# Conidiation-specific protein 8 (con-8) in Neurospora crassa [P10169]

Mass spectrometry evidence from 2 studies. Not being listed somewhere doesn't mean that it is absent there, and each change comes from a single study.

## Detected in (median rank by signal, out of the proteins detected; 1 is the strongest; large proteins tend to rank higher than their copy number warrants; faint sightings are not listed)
conidia  no. 990 of 3600 (1 study)
mycelium  no. 1700 of 3600 (1 study)
cultured cells  no. 2300 of 3600 (1 study)